== E2F3 Transcription factor E2F3, Homo sapiens [O00716] ==

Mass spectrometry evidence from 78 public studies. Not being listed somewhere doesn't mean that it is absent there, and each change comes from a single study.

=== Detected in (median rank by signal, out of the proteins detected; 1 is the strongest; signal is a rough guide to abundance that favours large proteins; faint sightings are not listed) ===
* Flp-In T-REx 293 cells	rank 3500 of 8300 (1 study)
* QBI-293 cells	rank 3800 of 7000 (1 study)
* luminal progenitor cells	rank 3600 of 5800 (1 study)
* HEK293T cells	rank 4000 of 7000 (5 studies, 2500 to 5600)
* JJN-3 cells	rank 4600 of 8400 (1 study)
* D283 Med cells	rank 5000 of 9600 (1 study)
* KCNR cells	rank 4800 of 8700 (1 study)
* K562 cells	rank 4700 of 7700 (3 studies, 4200 to 5200)
* HFFF-TERT fibroblasts (Homo sapiens with human cytomegalovirus)	rank 4600 of 7300 (1 study)
* IMR-90 cells	rank 4700 of 7500 (1 study)
* HAP1 cells	rank 5000 of 8300 (2 studies, 4900 to 5100)
* MM.1S cells	rank 5000 of 8300 (1 study)
* U2OS cells	rank 4400 of 6400 (1 study)
* MAST109 cells	rank 5200 of 8700 (1 study)
* Mast97 cells	rank 5200 of 8700 (1 study)
* SUM159PT cells	rank 4500 of 6400 (1 study)
* HCT116 cells	rank 5200 of 8200 (2 studies, 4200 to 6100)
* T-REx-293 cells	rank 5400 of 8900 (1 study)
* LM2 cells	rank 4800 of 7100 (1 study)
* leukemic stem/progenitor cells	rank 5100 of 7800 (1 study)
* Jurkat cells	rank 5100 of 7600 (4 studies, 3800 to 5700)
* VCaP cells	rank 4900 of 7100 (1 study)
* PANC-1 cells	rank 5400 of 8400 (1 study)
* NCI-H929 cells	rank 5500 of 8500 (1 study)
* T-ALL cells	rank 5200 of 7500 (1 study)
* KYSE-270 cells	rank 5500 of 8300 (1 study)
* 293T cells	rank 5300 of 7600 (1 study)
* SK-MEL-147 cells	rank 5400 of 8000 (1 study)
* 293T cells (Homo sapiens with Severe acute respiratory syndrome coronavirus 2)	rank 5300 of 7600 (1 study)
* SH-SY5Y cells	rank 5900 of 9400 (3 studies, 4500 to 6300)
* BLM cells	rank 5400 of 7700 (1 study)
* HEK293 cells	rank 5900 of 9000 (5 studies, 1500 to 7400)
* NCI-H2030 cells	rank 5500 of 7900 (1 study)
* NALM-6 cells	rank 5700 of 8100 (1 study)
* PSN1 cells	rank 6100 of 8900 (1 study)
* Merkel cell carcinoma xenograft tumor (Homo sapiens with Mus musculus)	rank 7100 of 11000 (1 study)

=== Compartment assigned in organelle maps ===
* nucleus	NCI-H1568 cells, NCI-H1975 cells, NCI-H2009 cells, NCI-H727 cells, HEK293 cells
* nucleosol	HCC827 cells, MCF7 cells, NCI-H322 cells

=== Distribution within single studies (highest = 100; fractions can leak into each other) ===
* urinary tract cancer cells 100, autonomic ganglia cancer cell lines 90, haematopoietic and lymphoid cancer cell lines 69, bone cancer cell lines 69, down to thyroid cancer cells 23
* HCC1187 cells 100, LCC2 cells 73, BT-549 cells 67, SK-BR-3 cells 63, down to HCC70 cells 45

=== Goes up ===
* human A549 lung carcinoma cells; cisplatin vs dimethylformamide vehicle: 1.6× (n=5)
* human HCC827 lung adenocarcinoma cells; gefitinib-resistant HCC827/GR vs parental HCC827: 2× (n=3)
* human HEK293T cells; MLN4924 (2 µM, 24 h) vs DMSO: 2.3× (n=3)
* human HEK293T cells; chronic heat stress 39 °C for 4 days vs 37 °C, Hsp90α knockout: 1.6× (n=3)
* human HEK293T cells; chronic heat stress 39 °C for 4 days vs 37 °C, Hsp90β knockout: 1.8× (n=3)
* human HEK293T cells; MG132 vs DMSO in complete medium: 3× (n=4)
* human HEK293T cells; MLN4924 vs DMSO in complete medium: 2.6× (n=4)
* human HEK293T cells; MG132 vs DMSO in cysteine-free medium: 2.1× (n=4)
* human HEK293T cells; MLN4924 vs DMSO in cysteine-free medium: 2.7× (n=4)
* human HFFF-TERT fibroblasts; MG132 (from 2 h after infection) vs no MG132, in vaccinia virus infection at 12 h: 1.4× (n=3)
* human Ff-I01 iPSCs differentiated into hepatocyte-like cells in 2D culture; day 4 of differentiation vs day 0 iPSCs: 2.8× (n=2)
* human Ff-I01 iPSCs differentiated into hepatocyte-like cells in 2D culture; day 7 of differentiation vs day 0 iPSCs: 3.3× (n=3)
* human Ff-I01 iPSCs differentiated into hepatocyte-like cells in 2D culture; day 9 of differentiation vs day 0 iPSCs: 2.3× (n=3)
* human Ff-I01 iPSCs differentiated into hepatocyte-like cells in 2D culture; day 11 of differentiation vs day 0 iPSCs: 2× (n=3)
* human Ff-I01 iPSCs differentiated into hepatocyte-like cells in 2D culture; day 13 of differentiation vs day 0 iPSCs: 1.5× (n=3)
* early-stage non-small cell lung cancer tumours; large cell neuroendocrine carcinoma vs adenocarcinoma: 1.7× (n=10)
* in vitro differentiated human SGBS adipocytes; 10 µM TCBPA vs DMSO (8 days): 1.8× (n=4)
* in vitro differentiated human SGBS adipocytes; 10 µM TCBPS vs DMSO (8 days): 1.9× (n=4)
* human UM-Chor1 chordoma cells expressing Cas9; TBXT-inhibiting DARPin D4 vs control DARPin E3_5, both with IGFBP3 knockout: 1.8× (n=3)

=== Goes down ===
* human DLD-1 colorectal cancer cells; WEHI-092 (10 µM, 6 h) vs DMSO: 1.7× (n=5)
* human DLD-1 colorectal adenocarcinoma cells; WEHI-092 (6 h) vs DMSO: 1.7× (n=5)
* human HEK293 wild-type cells; hypoxia (1% O2, 1 week) vs normoxia (21% O2): 1.7× (n=3)
* human HEK293T cells; DMAC1 knockout vs wild type: 1.6× (n=3)
* human induced pluripotent stem cells 201B7 vs human dermal fibroblasts HDF1388 in culture; iPSC 201B7 vs parental dermal fibroblasts: quantified only in Fibroblasts (n=3)
* human MCF-7 breast cancer cells FACS-sorted from 3D spheroids; co-culture with neural progenitor cells vs spheroids alone: 1.8× (n=4)
* human MCF7 breast cancer cells; STARD7 shRNA knockdown vs control shRNA: 1.7× (n=3)
* human MCF7 breast cancer cells; long-term estrogen-deprived (LTED) vs parental, both serum-starved and unstimulated: 1.9× (n=3)
* human PaTu-8902 pancreatic cancer cells; 500 nM brequinar (24 h) vs DMSO: 1.4× (n=3)
* human PaTu-8902 pancreatic cancer cells; 5 uM brequinar (24 h) vs DMSO: 1.5× (n=3)
* human PaTu-8902 pancreatic cancer cells; 500 nM brequinar (7 days) vs DMSO: 1.3× (n=3)
* human PC3 cells; compound T (48 h) vs DMSO: 1.6× (n=3)
* in vitro differentiated human SGBS adipocytes; 10 µM TBBPA vs DMSO (4 days): quantified only in DMSO 4 days (n=4)
* human U251 glioblastoma cells under continuous temozolomide treatment; temozolomide for 6 days vs untreated: 2.3× (n=5)

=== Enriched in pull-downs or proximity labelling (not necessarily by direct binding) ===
* anti-HA pull-downs from human foreskin fibroblasts infected with Toxoplasma gondii RH strain; HCE1-HA pull-down vs untagged RH control pull-down: quantified only in HCE1-HA (n=2)
* biotinylated DNA pull-downs from nuclear extracts of human glioblastoma stem cells; IQGAP3 promoter region 1 DNA pull-down vs control pull-down: 7.9× (n=2)
* biotinylated DNA pull-downs from nuclear extracts of human glioblastoma stem cells; IQGAP3 promoter region 2 DNA pull-down vs control pull-down: 11× (n=2)
* APEX proximity-labelling streptavidin pull-downs from human HEK293 cells expressing mu-opioid receptor; EYA4-APEX vs cytosolic APEX: 7.2× (n=3)
* streptavidin pull-downs from human HEK293 cells; BirA*Flag-tLT330 pull-down vs BirA*Flag alone: 5.5× (n=3)
* streptavidin-bead pull-downs from human HEK293T cell lysate; nucleosome pull-down vs empty beads: quantified only in nucleosome (n=3)
* streptavidin pull-downs of biotinylated proteins from human HEK293T cells expressing miniTurbo fusions; ZNF746 miniTurbo pull-down (DMSO) vs NLS-miniTurbo control: quantified only in ZNF746 DMSO (n=3)

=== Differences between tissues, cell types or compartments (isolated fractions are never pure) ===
* Homo sapiens CD4+ T cells; nucleus vs cytosol, resting cells: 8.1× higher (n=3)
* human neural stem cells; nucleus vs whole cell input: 2× higher (n=4)
* human neural stem cells; nucleus vs cytosol: 3× higher (n=4)

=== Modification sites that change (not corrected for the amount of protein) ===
* S166 phosphorylation (O00716): human PANC-1 pancreatic carcinoma cells; vvDD-IL2 vaccinia virus infection vs mock: 1.4× higher (n=4)